Title: PAM, Peptidyl-glycine alpha-amidating monooxygenase in Homo sapiens (entries 1 to 210 of 420)

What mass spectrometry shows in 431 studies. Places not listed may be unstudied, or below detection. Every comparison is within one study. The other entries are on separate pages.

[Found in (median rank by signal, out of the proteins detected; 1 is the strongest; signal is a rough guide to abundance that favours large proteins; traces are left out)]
- pancreatic islets | rank 260 of 3600 (3 studies, 56 to 490)
- uterine fluid | rank 220 of 2400 (1 study)
- right atrium | rank 330 of 5200 (2 studies, 260 to 390)
- TT cells | rank 440 of 8100 (1 study)
- cerebrospinal fluid | rank 150 of 720 (31 studies, middle half 120 to 180)
- pancreatic neuroendocrine neoplasm | rank 520 of 7000 (1 study)
- left atrial appendage | rank 310 of 2200 (1 study)
- Tig120 fibroblasts | rank 450 of 3500 (1 study)
- bronchoalveolar lavage fluid | rank 330 of 1800 (3 studies, 240 to 830)
- CA1 region of hippocampus | rank 600 of 5300 (1 study)
- substantia nigra | rank 580 of 4800 (3 studies, 540 to 1300)
- sputum | rank 360 of 1800 (3 studies, 210 to 1700)
- adrenal medulla | rank 420 of 2400 (1 study)
- left atrium | rank 670 of 5300 (1 study)
- saliva | rank 260 of 770 (11 studies, middle half 220 to 340)
- pheochromocytoma cells | rank 580 of 3600 (1 study)
- tear fluid | rank 520 of 2700 (6 studies, 250 to 1800)
- right atrial appendage | rank 640 of 3900 (1 study)
- brain organoids (Homo sapiens with Oropouche virus) | rank 740 of 5200 (1 study)
- amniotic fluid | rank 470 of 1700 (2 studies, 470 to 480)
- blood serum | rank 350 of 920 (2 studies, 350 to 360)
- saliva (microbial community with Homo sapiens) | rank 400 of 1100 (1 study)
- pancreatic β-like cell spheroids | rank 590 of 2400 (1 study)
- aqueous humor | rank 330 of 740 (6 studies, 180 to 390)
- vitreous humor | rank 320 of 650 (2 studies, 290 to 340)
- paraganglioma | rank 760 of 3500 (1 study)
- tear fluid and conjunctival cells | rank 430 of 1100 (1 study)
- 3D intestinal model | rank 430 of 1100 (1 study)
- feces | rank 330 of 610 (1 study)
- nucleus pulposus | rank 380 of 830 (1 study)
- Ewing sarcoma cells | rank 1100 of 7300 (1 study)
- inner annulus fibrosus | rank 420 of 970 (1 study)
- NP/inner annulus fibrosus | rank 440 of 990 (1 study)
- MD55A3 cells | rank 1200 of 7700 (1 study)
- iPSC-derived cortical neurons | rank 960 of 4600 (1 study)
- urine | rank 720 of 2100 (6 studies, 330 to 1800)
- sweat | rank 500 of 920 (2 studies, 490 to 500)
- adrenal gland | rank 1300 of 6300 (1 study)
- 3D intestinal model (Homo sapiens with Entamoeba histolytica) | rank 590 of 1200 (1 study)
- nasal secretions | rank 630 of 1400 (1 study)
- proximal tubular epithelial cells | rank 1400 of 6400 (1 study)
- blood plasma | rank 550 of 930 (5 studies, 340 to 700)
- semen | rank 500 of 720 (1 study)
- outer annulus fibrosus | rank 740 of 1500 (1 study)
- iPSC-derived astrocytes (Homo sapiens with JC polyomavirus) | rank 1700 of 7600 (1 study)
- ARPE-19 cells | rank 1800 of 8300 (1 study)
- valve interstitial cells | rank 1800 of 7600 (1 study)
- craniopharyngioma | rank 1300 of 3600 (1 study)
- iPSC-derived astrocytes | rank 1800 of 6800 (4 studies, 610 to 3700)
- motor cortex | rank 1200 of 3000 (1 study)
- exocrine pancreas parenchyma | rank 1100 of 2500 (1 study)
- BT-549 cells | rank 2000 of 7500 (1 study)
- prefrontal cortex | rank 2200 of 8500 (1 study)
- dermal fibroblasts | rank 1800 of 5700 (7 studies, 860 to 5700)
- granulosa cells | rank 1500 of 4000 (4 studies, 1200 to 2400)
- RCC4 cells | rank 1900 of 6300 (1 study)
- NLF cells | rank 1500 of 3600 (1 study)
- frontal cortex | rank 1600 of 4100 (3 studies, 1400 to 3000)
- entorhinal cortex | rank 1800 of 4800 (1 study)
- soleus muscle | rank 2000 of 5800 (1 study)
- iPSC-derived neural cells | rank 2400 of 8300 (1 study)
- left ventricle myocardium | rank 1400 of 2700 (1 study)
- skin fibroblasts | rank 1800 of 4400 (3 studies, 1700 to 1900)
- cerebral cortex | rank 2100 of 5500 (4 studies, 1100 to 2600)
- hepatic stellate cells | rank 2200 of 6400 (1 study)
- heart left ventricle | rank 2200 of 5500 (3 studies, 1200 to 2200)
- heart | rank 2000 of 4400 (3 studies, 920 to 2900)
- urothelial cells (Homo sapiens with BK polyomavirus) | rank 2600 of 7500 (1 study)
- Calu-3 cells (Homo sapiens with Severe acute respiratory syndrome coronavirus 2) | rank 2600 of 7400 (1 study)
- ovarian tumor | rank 2400 of 6400 (1 study)
- pancreatic tumor | rank 2800 of 8200 (2 studies, 2100 to 3400)
- synovial membrane | rank 2600 of 7000 (1 study)
- iPSC-derived dopaminergic neurons | rank 2900 of 8800 (1 study)
- foreskin fibroblasts | rank 2200 of 5100 (2 studies, 1600 to 2800)
- left ventricle | rank 2200 of 5000 (5 studies, 1500 to 2400)
- white matter | rank 2600 of 6900 (1 study)
- tumor | rank 2500 of 6200 (1 study)
- astrocytes (Homo sapiens with Human immunodeficiency virus 1 with Severe acute respiratory syndrome coronavirus 2) | rank 2400 of 5600 (1 study)
- stem cell-derived islets | rank 2200 of 4700 (1 study)
- head and neck squamous cell carcinoma tumor | rank 3100 of 9200 (1 study)
- hippocampal graft (Homo sapiens with Mus musculus) | rank 2800 of 7600 (1 study)
- U2OS cells | rank 2800 of 7400 (9 studies, middle half 2500 to 4800)
- induced neurons | rank 2900 of 7600 (3 studies, 2100 to 3900)
- brainstem | rank 2100 of 4000 (1 study)
- kidney tubular epithelial cells | rank 3200 of 9200 (1 study)
- NBL-S cells | rank 2100 of 3900 (1 study)
- colon organoids | rank 2900 of 7500 (1 study)
- olfactory bulb | rank 1800 of 2700 (1 study)
- astrocytes | rank 2500 of 5600 (1 study)
- coronary artery smooth muscle cells | rank 2100 of 3700 (2 studies, 1900 to 2200)
- hippocampus | rank 2200 of 4200 (3 studies, 630 to 2600)
- myocardium | rank 2700 of 6000 (1 study)
- astrocytes (Homo sapiens with Severe acute respiratory syndrome coronavirus 2) | rank 2600 of 5600 (1 study)
- dentate gyrus | rank 2400 of 4900 (1 study)
- iPSC-derived cardiomyocytes | rank 2800 of 6500 (3 studies, 1800 to 3900)
- 1BR3-hTERT cells | rank 3000 of 7400 (1 study)
- umbilical vein endothelial cells | rank 2800 of 6500 (1 study)
- PC-3 cells | rank 3100 of 7500 (5 studies, 2300 to 5000)
- cardiac organoids | rank 2500 of 5000 (2 studies, 2300 to 2700)
- intestinal epithelial cell monolayers | rank 2600 of 5500 (1 study)
- dorsolateral prefrontal cortex | rank 1900 of 2800 (1 study)
- interventricular septum | rank 2700 of 5400 (1 study)
- QBI-293 cells | rank 3000 of 7000 (1 study)
- perirhinal cortex | rank 2600 of 4900 (1 study)
- gingival fibroblasts (Homo sapiens with Human alphaherpesvirus 1) | rank 2600 of 5200 (1 study)
- HFFF-TERT fibroblasts (Homo sapiens with human cytomegalovirus) | rank 2800 of 5800 (1 study)
- urothelial cells | rank 3200 of 7500 (1 study)
- coronary artery endothelial cells | rank 2100 of 3100 (1 study)
- HT-29 cells | rank 3600 of 9100 (3 studies, 3500 to 6500)
- iPSC-derived midbrain dopaminergic neurons | rank 3100 of 6800 (2 studies, 1200 to 5000)
- cardiac microtissue | rank 2200 of 3300 (1 study)
- stem cell-derived cardiomyocyte aggregates | rank 2500 of 4000 (1 study)
- renal proximal tubular epithelial cells (Homo sapiens with BK polyomavirus) | rank 3400 of 7500 (1 study)
- brain | rank 3000 of 5700 (2 studies, 2600 to 3400)
- carotid atherosclerotic plaque | rank 2700 of 4400 (1 study)
- articular chondrocytes | rank 3400 of 7200 (1 study)
- RD cells | rank 3600 of 7700 (2 studies, 2500 to 4600)
- embryonic stem cells | rank 3900 of 9300 (2 studies, 2800 to 5100)
- renal proximal tubular epithelial cells | rank 3600 of 7500 (1 study)
- SH-SY5Y cells | rank 3700 of 8000 (8 studies, middle half 2700 to 4300)
- pericytes (Homo sapiens with Severe acute respiratory syndrome coronavirus 2) | rank 3300 of 6500 (1 study)
- temporal lobe | rank 2600 of 3800 (1 study)
- D283 Med cells | rank 4100 of 9600 (1 study)
- pericytes (Homo sapiens with Human immunodeficiency virus 1 with Severe acute respiratory syndrome coronavirus 2) | rank 3400 of 6500 (1 study)
- colorectal cancer organoids | rank 3400 of 6400 (1 study)
- pericytes | rank 3400 of 6500 (1 study)
- iPSC-derived cardioids | rank 2900 of 4600 (1 study)
- THP-1 macrophages | rank 3600 of 7100 (1 study)
- iPSC-derived cardiac cells | rank 3500 of 6800 (1 study)
- mesenchymal stem cells | rank 3400 of 6300 (1 study)
- iPSC-derived neurons | rank 3600 of 6900 (3 studies, 1500 to 4600)
- fibroblasts (Homo sapiens with Human betaherpesvirus 5) | rank 3600 of 6900 (1 study)
- A673 cells | rank 3500 of 6300 (1 study)
- SW480 cells | rank 3900 of 7900 (5 studies, 3200 to 5600)
- temporal cortex | rank 3100 of 4800 (2 studies, 2800 to 3300)
- cerebral organoids | rank 3800 of 7200 (4 studies, 2300 to 4600)
- LM2 cells | rank 3800 of 7400 (1 study)
- synovial fibroblasts | rank 3500 of 6000 (1 study)
- keratinocytes | rank 3100 of 4900 (1 study)
- metastatic pancreatic ductal adenocarcinoma tumor | rank 3800 of 7000 (1 study)
- mesangial cells | rank 3800 of 6800 (1 study)
- N/TERT-1 keratinocytes | rank 3900 of 6900 (1 study)
- HCT116 cells | rank 3900 of 7100 (10 studies, middle half 3300 to 5100)
- SW620 cells | rank 4000 of 7200 (2 studies, 3500 to 4500)
- iPSC-derived neuronal cells | rank 4100 of 7600 (1 study)
- HFFF-TERT fibroblasts (Homo sapiens with Human betaherpesvirus 5) | rank 3700 of 6200 (1 study)
- thoracic aorta | rank 3900 of 6800 (1 study)
- cultured adipocytes | rank 3700 of 6000 (1 study)
- pancreas | rank 3800 of 6300 (2 studies, 3400 to 4200)
- glioma stem cells | rank 4000 of 7000 (1 study)
- H441 cells | rank 4300 of 7700 (2 studies, 4100 to 4500)
- glioblastoma | rank 4500 of 8300 (2 studies, 4000 to 4900)
- lung | rank 4600 of 8800 (1 study)
- DKFZ-BT66 cells | rank 3700 of 5700 (1 study)
- KCNR cells | rank 4700 of 8700 (1 study)
- embryoid bodies | rank 4200 of 7200 (1 study)
- blood outgrowth endothelial cells | rank 4600 of 8300 (1 study)
- osteosarcoma cells | rank 4400 of 7100 (1 study)
- Mast97 cells | rank 4900 of 8700 (1 study)
- fibroblasts (Homo sapiens with Murine respirovirus) | rank 4500 of 7300 (1 study)
- intestinal organoid monolayers (Homo sapiens with microbial community) | rank 4200 of 6300 (1 study)
- COR-L24 cells | rank 4800 of 8500 (1 study)
- OV231 cells | rank 4400 of 7200 (1 study)
- SK-N-BE(2) cells | rank 4100 of 6000 (1 study)
- HFF-1 cells | rank 4500 of 7200 (2 studies, 3700 to 5200)
- HEK293 cells | rank 4600 of 7500 (7 studies, 1400 to 6200)
- dermal microvascular endothelial cells | rank 4300 of 6700 (2 studies, 4000 to 4700)
- fibroblasts | rank 4300 of 6800 (5 studies, 1700 to 4600)
- osteoblasts | rank 4400 of 7100 (1 study)
- choroid plexus organoids | rank 4200 of 6300 (1 study)
- cardiac endothelial cells | rank 4900 of 8400 (1 study)
- LS1034 cells | rank 4700 of 7900 (1 study)
- AsPC-1 cells | rank 4300 of 6700 (1 study)
- A375 cells | rank 5000 of 8600 (2 studies, 4200 to 5700)
- placenta barrier model | rank 4500 of 7000 (1 study)
- melanoma cells | rank 4600 of 7400 (1 study)
- GAMG cells | rank 4500 of 7000 (2 studies, 4000 to 5000)
- MDA-MB-231 cells | rank 5000 of 8500 (4 studies, 3900 to 5300)
- lung endothelial cells | rank 5000 of 8500 (1 study)
- kidney endothelial cells | rank 5000 of 8500 (1 study)
- liver endothelial cells | rank 5000 of 8400 (1 study)
- BE(2)-C cells | rank 4700 of 7400 (1 study)
- HUVEC | rank 5100 of 8500 (3 studies, 4000 to 5700)
- LPS141 cells | rank 4600 of 6600 (1 study)
- colorectal tumor | rank 5700 of 10000 (1 study)
- induced pluripotent stem cells | rank 5200 of 8000 (4 studies, 4900 to 6700)
- endothelial colony forming cells | rank 5300 of 8300 (1 study)
- BLM cells | rank 5200 of 7700 (1 study)
- U-87 MG cells | rank 5300 of 7900 (2 studies, 5000 to 5600)
- IMR-90 cells | rank 5200 of 7500 (1 study)
- MCF7 cells | rank 5500 of 8300 (3 studies, 1900 to 6200)
- 1321N1 cells | rank 6300 of 11000 (1 study)
- brain endothelial cells | rank 5600 of 8500 (1 study)
- HT-1080 cells | rank 5600 of 8200 (1 study)
- aortic endothelial cells | rank 5700 of 8600 (1 study)
- Flp-In T-REx 293 cells | rank 5700 of 8300 (1 study)
- NCI-H929 cells | rank 5800 of 8500 (1 study)
- KYSE-270 cells | rank 5700 of 8300 (1 study)
- lentoid bodies | rank 5900 of 8700 (1 study)
- MDA-MB-468 cells | rank 6600 of 11000 (1 study)
- Merkel cell carcinoma xenograft tumor (Homo sapiens with Mus musculus) | rank 6600 of 11000 (1 study)
- Huh7 cells | rank 6900 of 11000 (1 study)
- NCI-H660 cells | rank 6600 of 9500 (1 study)
- SK-MEL-28 cells | rank 7100 of 11000 (1 study)

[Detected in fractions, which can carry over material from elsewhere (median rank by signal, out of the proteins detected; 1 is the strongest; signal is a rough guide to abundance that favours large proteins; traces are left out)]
- NCI-H2081 cells, culture medium | rank 27 of 1400 (1 study)
- NB-19 cells, culture medium | rank 27 of 750 (1 study)
- Kelly cells, culture medium | rank 26 of 690 (1 study)
- iPSC-derived cardiomyocytes, culture medium | rank 47 of 1500 (1 study)
- HEK293T cells, culture medium | rank 56 of 1600 (1 study)
- colorectal cancer organoids, culture medium | rank 93 of 3700 (1 study)